Homo sapiens SMARCA2 – SWI/SNF-related matrix-associated actin-dependent regulator of chromatin subfamily A member 2 [P51531] (entries 1 to 280 of 561)

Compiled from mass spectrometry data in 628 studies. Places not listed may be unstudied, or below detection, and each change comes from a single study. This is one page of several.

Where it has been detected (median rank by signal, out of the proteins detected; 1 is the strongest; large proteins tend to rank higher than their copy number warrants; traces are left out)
TEX cells	#350 of 6800 (1 study)
acute myeloid leukemia cells	#410 of 4300 (1 study)
naive pluripotent stem cells	#420 of 4300 (1 study)
peripheral blood AML blasts	#510 of 5500 (1 study)
peripheral blood leukocytes	#450 of 4100 (1 study)
Flp-In T-REx 293 cells	#680 of 8300 (1 study)
peripheral blood leukemia cells	#590 of 5600 (3 studies, 570 to 710)
HFFF2 cells (Homo sapiens with Human betaherpesvirus 5)	#670 of 6800 (1 study)
JJN-3 cells	#750 of 8400 (1 study)
ARPE-19 cells	#750 of 8300 (1 study)
CD34+ hematopoietic stem/progenitor cells	#690 of 7000 (1 study)
testis	#660 of 5700 (1 study)
CD34+ bone marrow cells	#650 of 4100 (1 study)
lymphoblastoid cells	#630 of 3600 (2 studies, 530 to 720)
THP-1 macrophages (Homo sapiens with Vaccinia virus)	#900 of 7200 (1 study)
BT-20 cells	#1100 of 8100 (1 study)
skin tumor	#1000 of 6500 (1 study)
naive T cells	#950 of 5400 (1 study)
HFFF2 cells	#1100 of 6700 (1 study)
KCNR cells	#1200 of 8700 (1 study)
MAST109 cells	#1300 of 8700 (1 study)
peripheral blood mononuclear cells	#1100 of 6100 (4 studies, 640 to 2500)
KBM-7 cells	#1200 of 7500 (1 study)
pancreatic neuroendocrine neoplasm	#1200 of 7000 (1 study)
CD8+ CAR-T cells	#1100 of 6400 (1 study)
NCI-H929 cells	#1300 of 8500 (1 study)
Mast97 cells	#1400 of 8700 (1 study)
memory T cells	#1100 of 5500 (1 study)
NALM-6 cells	#1300 of 8100 (1 study)
SEM cells	#1300 of 8100 (1 study)
giant cell tumor of bone cells	#1200 of 7000 (1 study)
synovial membrane	#1300 of 7000 (1 study)
nasal mucosa	#970 of 4000 (1 study)
LNCaP AI cells	#1300 of 6700 (1 study)
conventional CD4+ T cells	#860 of 3000 (1 study)
NCI-H1568 cells	#1300 of 7200 (1 study)
regulatory T cells	#900 of 3100 (1 study)
AML cells	#1200 of 5700 (3 studies, 780 to 1700)
induced regulatory T cells	#960 of 3500 (1 study)
D283 Med cells	#1600 of 9600 (1 study)
epidermis	#840 of 2600 (1 study)
craniopharyngioma	#1000 of 3600 (1 study)
CD3+ T cells	#940 of 3100 (1 study)
UM-UC-3 cells	#1200 of 5200 (1 study)
B-ALL cells	#720 of 1800 (1 study)
UT-7 cells	#1300 of 5900 (1 study)
kidney tubulointerstitium	#1400 of 6800 (1 study)
spleen	#990 of 3200 (1 study)
MCF7 and T47D cells	#1500 of 7400 (1 study)
THP-1 macrophages	#1200 of 4900 (9 studies, middle half 1200 to 1500)
OPM-2 cells	#1600 of 8100 (1 study)
CD4+ T cells	#1600 of 7700 (3 studies, 580 to 1800)
prefrontal cortex	#1700 of 8500 (1 study)
fibroblasts (Homo sapiens with Human betaherpesvirus 5)	#1500 of 6900 (1 study)
A549 cells (Homo sapiens with Human adenovirus C serotype 5)	#1400 of 5600 (1 study)
bone marrow plasma cells	#1300 of 4900 (2 studies)
chronic lymphocytic leukemia cells	#1100 of 3800 (3 studies, 1100 to 1400)
activated CD4+ T cells	#1100 of 3400 (1 study)
Merkel cell carcinoma xenograft tumor (Homo sapiens with Mus musculus)	#1900 of 11000 (1 study)
mobilized peripheral blood CD34+ cells	#1700 of 8300 (1 study)
CD4+CCR6+ T cells	#1300 of 5000 (1 study)
KMS-34 cells	#1300 of 4700 (1 study)
oocytes	#840 of 1900 (1 study)
HMy2.C1R cells	#1700 of 7700 (1 study)
OCI-Ly1 cells	#1700 of 7900 (1 study)
leukemic stem/progenitor cells	#1700 of 7800 (1 study)
mammary xenograft tumor (Homo sapiens with Mus musculus)	#1800 of 8100 (1 study)
A-498 cells	#1700 of 7400 (1 study)
iPSC-derived retinal pigment epithelium	#1700 of 7600 (1 study)
skin-derived mast cells	#1300 of 4100 (1 study)
AML blasts	#1500 of 5800 (2 studies, 620 to 2400)
liver sinusoidal endothelial cells	#1700 of 6800 (1 study)
MCF7-TR cells	#1100 of 3100 (1 study)
MO3.13 cells	#870 of 1800 (2 studies, 530 to 1200)
HFFF-TERT fibroblasts (Homo sapiens with Human betaherpesvirus 5)	#1700 of 7000 (2 studies, 1300 to 2100)
thyroid	#910 of 1900 (1 study)
VCaP cells	#1600 of 6300 (2 studies, 1600 to 1700)
pleura	#1600 of 5500 (1 study)
THP-1 cells	#1500 of 5000 (16 studies, middle half 840 to 2000)
K029A cells	#1700 of 6600 (1 study)
AMO-1 cells	#1500 of 5300 (1 study)
cortical plate	#1100 of 2600 (1 study)
MM.1S cells	#1600 of 5900 (7 studies, 280 to 2300)
LP-1 cells	#1900 of 8100 (1 study)
intermediate monocytes	#1400 of 4100 (1 study)
HEL cells	#1600 of 5500 (1 study)
RS4;11 cells	#1700 of 5800 (1 study)
RC-K8 cells	#1900 of 7800 (1 study)
bone marrow mesenchymal stem cells	#1600 of 5500 (2 studies, 1200 to 2100)
ME-1 cells	#1700 of 5800 (1 study)
B cells	#1200 of 2900 (3 studies, 470 to 1300)
bone marrow	#1400 of 3800 (2 studies, 1200 to 1500)
endometrium	#1400 of 4000 (1 study)
OCI-AML5 cells	#1800 of 5900 (1 study)
3D bone model	#1300 of 3300 (1 study)
1BR3-hTERT cells	#2000 of 7400 (1 study)
HEL92.1.7 cells	#1800 of 5800 (1 study)
1321N1 cells	#2500 of 11000 (1 study)
proximal tubular epithelial cells	#1900 of 6400 (1 study)
dermal microvascular endothelial cells	#1900 of 6500 (1 study)
NCI-H660 cells	#2300 of 9500 (1 study)
cerebral organoids	#2100 of 7500 (3 studies, 1300 to 3500)
T2 cells	#1700 of 4700 (1 study)
thyroid gland	#1600 of 4100 (2 studies, 1100 to 2000)
SD-1 cells	#1800 of 5700 (1 study)
SaOS-2 cells	#2000 of 7000 (1 study)
LS180 cells	#2600 of 11000 (1 study)
DAOY cells	#1900 of 5900 (2 studies, 1300 to 2600)
KG-1 cells	#1900 of 6000 (1 study)
lymphoma cell lines	#2400 of 9100 (1 study)
KM12 cells	#1800 of 5500 (2 studies, 1100 to 2600)
TIG-3 cells	#2000 of 6700 (1 study)
U1 cells (Homo sapiens with Human immunodeficiency virus 1)	#2000 of 6400 (1 study)
OCI-AML2 cells	#2000 of 6100 (1 study)
glioma stem cells	#2100 of 7000 (3 studies, 1700 to 3700)
MOLM-13 cells	#1900 of 5800 (3 studies, 1000 to 2800)
A549-hACE2 cells	#2100 of 6700 (1 study)
melanoma	#2000 of 6100 (2 studies, 1600 to 2300)
cervical squamous cell carcinoma cells	#2000 of 6300 (1 study)
A549 cells (Homo sapiens with Influenza B virus)	#1900 of 5300 (1 study)
dentate gyrus	#1800 of 4900 (1 study)
trophoblast stem cells	#1700 of 4400 (1 study)
head and neck squamous cell carcinoma tumor	#2500 of 9200 (1 study)
A549-hACE2 cells (Homo sapiens with Severe acute respiratory syndrome coronavirus 2)	#2100 of 6700 (1 study)
mesangial cells	#2200 of 6800 (1 study)
osteosarcoma cells	#2200 of 7100 (1 study)
T cells	#1800 of 4600 (4 studies, 1600 to 2100)
N/TERT-1 keratinocytes	#2200 of 6900 (1 study)
SeAx cells	#1600 of 3500 (1 study)
kidney tubules	#1900 of 5000 (1 study)
pancreatic tumor	#2400 of 8200 (2 studies, 1400 to 3400)
HSB-2 cells	#1600 of 3300 (1 study)
articular chondrocytes	#2300 of 7200 (1 study)
hCMEC/D3 cells	#2000 of 5500 (2 studies, 1900 to 2200)
retinal pigment epithelium	#2300 of 7100 (1 study)
ovary	#1600 of 3600 (2 studies, 1400 to 1900)
breast	#2200 of 6600 (2 studies, 1200 to 3300)
THP-1 cells (Homo sapiens with Semliki Forest virus)	#1900 of 4900 (1 study)
neutrophils	#1600 of 3200 (3 studies, 1400 to 2500)
LM2 cells	#2400 of 7400 (1 study)
prostate cancer cells	#2600 of 8400 (2 studies, 1900 to 3200)
iPSC-derived astrocytes (Homo sapiens with JC polyomavirus)	#2400 of 7600 (1 study)
A549 cells (Homo sapiens with Influenza A virus)	#2400 of 7100 (4 studies, 1300 to 2500)
tumor	#2200 of 6200 (1 study)
skeletal muscle	#2000 of 5100 (1 study)
A549 cells (Homo sapiens with Severe acute respiratory syndrome coronavirus 2)	#2200 of 6000 (2 studies, 1700 to 2700)
valve interstitial cells	#2500 of 7600 (1 study)
kidney	#1800 of 3900 (3 studies, 1500 to 2300)
pancreas	#2300 of 6200 (3 studies, 1700 to 2900)
MDA-MB-435 cells	#1300 of 2000 (1 study)
mesenchymal stem cells	#2400 of 6900 (2 studies, 2000 to 2800)
LS174T cells	#2200 of 6000 (1 study)
oral squamous cell carcinoma	#2000 of 4600 (1 study)
Hs 578T cells	#2200 of 5600 (2 studies, 2000 to 2300)
osteoblasts	#2500 of 7100 (1 study)
hepatic stellate cells	#2400 of 6400 (1 study)
skin	#2000 of 4500 (4 studies, 1200 to 3400)
fibroblasts (Homo sapiens with human cytomegalovirus)	#2400 of 6600 (1 study)
iPSC-derived astrocytes	#2300 of 6000 (2 studies, 1700 to 2900)
Mono-Mac-6 cells	#2300 of 6000 (1 study)
adrenal gland	#2500 of 6900 (2 studies, 2200 to 2700)
pancreatic islets	#2000 of 4700 (3 studies, 1900 to 2700)
HLE-B3 cells	#2000 of 4600 (1 study)
patient-derived tumoroids	#2500 of 6600 (1 study)
HT-1080 cells	#2700 of 8200 (3 studies, 2300 to 2900)
A549 cells	#2600 of 7100 (20 studies, middle half 2100 to 3300)
ML-2 cells	#2300 of 5800 (1 study)
SKM-1 cells	#2400 of 6000 (1 study)
RPMI-8226 cells	#2400 of 6200 (2 studies, 2300 to 2500)
SET-2 cells	#2400 of 5900 (1 study)
glioblastoma cells	#2900 of 8700 (2 studies, 2400 to 3400)
PLB-985 cells	#2400 of 5900 (1 study)
OCI-AML3 cells	#2400 of 6000 (1 study)
trophectoderm-like cells	#2900 of 8600 (1 study)
U937 cells	#2400 of 6100 (4 studies, 2100 to 3000)
cortical organoids	#2300 of 5400 (2 studies, 2000 to 2600)
Kasumi-1 cells	#2200 of 5000 (2 studies, 2000 to 2500)
cerebellum	#1900 of 3500 (2 studies, 1400 to 2300)
anterior lens capsule	#2300 of 5500 (1 study)
U251 cells	#2600 of 6600 (2 studies, 1900 to 3300)
iPSC-derived macrophages	#2700 of 7200 (2 studies, 1300 to 4100)
A549-ACE2 cells (Homo sapiens with Severe acute respiratory syndrome coronavirus 2)	#2500 of 6000 (2 studies, 1100 to 3800)
MEL202 R625G-DEG cells	#2800 of 7900 (1 study)
A549-ACE2 cells	#2500 of 6000 (2 studies, 1100 to 3900)
breast tumor	#2200 of 4700 (4 studies, 1800 to 3100)
lung	#3200 of 9800 (2 studies, 2600 to 3800)
cultured breast cell line	#2700 of 6900 (1 study)
mammary epithelial and breast cancer cell lines	#2100 of 4300 (1 study)
KG-1a cells	#2500 of 6000 (1 study)
synovial fibroblasts	#2600 of 6000 (1 study)
CD8+ T cell clones	#1800 of 2800 (1 study)
AC16 cells (Homo sapiens with Severe acute respiratory syndrome coronavirus 2)	#2200 of 4400 (1 study)
A375R cells	#2500 of 5600 (1 study)
ERα-CALUX cells	#2300 of 4700 (1 study)
liver	#2500 of 5400 (6 studies, 1800 to 3800)
blood neutrophils	#2100 of 4000 (7 studies, 1500 to 2700)
HL-60 cells	#2500 of 5500 (4 studies, 1500 to 2800)
OCI cells	#1700 of 2600 (1 study)
bronchial epithelial cells	#2000 of 3700 (1 study)
MM6 cells	#2600 of 5900 (1 study)
left atrium	#2500 of 5300 (1 study)
hepatocytes	#2500 of 5200 (2 studies, 2400 to 2500)
thoracic aorta	#2800 of 6800 (1 study)
tonsil	#2400 of 5000 (1 study)
KM12SM cells	#2800 of 6700 (1 study)
exocrine pancreas parenchyma	#2600 of 5900 (1 study)
NB1 cells	#3200 of 8300 (2 studies, 2300 to 4000)
iPSC-derived cardioids	#2300 of 4600 (1 study)
BE(2)-C cells	#3000 of 7400 (1 study)
SIG-M5 cells	#2600 of 5800 (1 study)
22Rv1 cells	#2600 of 5600 (6 studies, 1100 to 3700)
carotid atherosclerotic plaque	#2300 of 4400 (1 study)
Huh1 cells	#2700 of 5900 (2 studies, 1400 to 3900)
LOUCY cells	#2100 of 3600 (1 study)
skin mast cells	#1900 of 2900 (1 study)
astrocytes (Homo sapiens with Human immunodeficiency virus 1 with Severe acute respiratory syndrome coronavirus 2)	#2600 of 5600 (1 study)
KM12C cells	#2900 of 6800 (1 study)
EOL-1 cells	#2700 of 5900 (1 study)
CD8+ T cells	#1800 of 2600 (1 study)
esophagus	#2800 of 6000 (1 study)
prostate cancer organoids	#3000 of 7100 (1 study)
induced neurons	#3400 of 8700 (2 studies, 1100 to 5700)
NB4 cells	#2500 of 4900 (2 studies, 2500 to 2600)
H460 cells	#2900 of 6500 (1 study)
exocrine pancreas	#2800 of 5800 (2 studies, 2600 to 3000)
SUM159PT cells	#2800 of 6000 (4 studies, 2100 to 3300)
adipose tissue mast cells	#2000 of 3000 (1 study)
CD4+ CAR-T cells	#2600 of 5100 (1 study)
SK-MEL-28 cells	#3800 of 11000 (1 study)
right atrium	#2700 of 5200 (2 studies, 2300 to 3000)
colon mucosa	#2300 of 3700 (2 studies, 2000 to 2500)
iPSC-derived microglia	#3000 of 6700 (2 studies, 2000 to 4100)
hTERT RPE-1 cells	#3300 of 7800 (2 studies, 2100 to 4400)
MelJuso cells	#2200 of 3400 (1 study)
medulloblastoma tumor	#3400 of 8300 (1 study)
MV4-11 cells	#3100 of 7000 (4 studies, 2200 to 3500)
entorhinal cortex	#2600 of 4800 (1 study)
medulloblastoma	#3300 of 7700 (2 studies, 3200 to 3300)
MDA-MB-231 cells	#3100 of 6800 (10 studies, middle half 2700 to 3900)
MDA-MB-468 cells	#3100 of 6700 (3 studies, 3000 to 3100)
skin fibroblasts	#2400 of 4100 (5 studies, 1800 to 3700)
coronary artery smooth muscle cells	#2400 of 4000 (1 study)
BeWo b30 cells	#2200 of 3400 (1 study)
HEK293 Flp-In cells	#3500 of 8400 (1 study)
cultured cancer cells	#3500 of 8300 (1 study)
Purkinje cells	#2200 of 3400 (1 study)
midbrain organoids	#3000 of 6300 (1 study)
ovarian clear cell carcinoma cells	#3000 of 6100 (1 study)
thymus	#2100 of 3100 (1 study)
colorectal tumor	#3400 of 8000 (2 studies, 2900 to 3900)
umbilical vein endothelial cells	#2900 of 5600 (2 studies, 2100 to 3700)
bone marrow mesenchymal stromal cells	#3000 of 5800 (1 study)
astrocytes (Homo sapiens with Severe acute respiratory syndrome coronavirus 2)	#2900 of 5600 (1 study)
diffuse intrinsic pontine glioma cells	#2200 of 3300 (1 study)
colorectal cancer organoids	#3100 of 6300 (2 studies, 2900 to 3200)
honeycomb cyst airway	#2300 of 3500 (1 study)
PL-21 cells	#3000 of 5700 (1 study)
teratoma	#2300 of 3400 (1 study)
K562 cells	#3400 of 7400 (12 studies, middle half 2800 to 4000)
astrocytes	#2900 of 5600 (1 study)
iPSC-derived neural cells	#3600 of 8300 (1 study)
paraganglioma	#2300 of 3500 (1 study)
Calu-3 cells (Homo sapiens with Severe acute respiratory syndrome coronavirus 2)	#3400 of 7400 (4 studies, 2400 to 5200)
HT-29 cells	#3400 of 7500 (5 studies, 1900 to 4600)
fibroblasts	#3400 of 7300 (3 studies, 2400 to 3600)
dermal fibroblasts	#3000 of 5900 (5 studies, 2400 to 3800)
lung tumor	#3200 of 6600 (3 studies, 2800 to 3400)
placenta barrier model	#3300 of 7000 (1 study)
kidney tubular epithelial cells	#3800 of 9200 (1 study)
RKO cells	#3400 of 7100 (4 studies, 2200 to 4100)
left ventricle	#3100 of 6100 (2 studies, 2700 to 3600)
COR-L24 cells	#3700 of 8500 (1 study)
LNCaP cells	#3500 of 7600 (2 studies, 2900 to 4100)
HFF-1 cells (Homo sapiens with Human betaherpesvirus 5)	#2900 of 5100 (1 study)
PeTa cells	#2500 of 3700 (1 study)
pericytes	#3300 of 6500 (1 study)
ovarian tumor	#3500 of 7300 (3 studies, 3400 to 4600)
monocyte-derived macrophages	#3100 of 5700 (3 studies, 2100 to 3700)
pericytes (Homo sapiens with Severe acute respiratory syndrome coronavirus 2)	#3300 of 6500 (1 study)
SK-MEL-2 cells	#3600 of 8000 (1 study)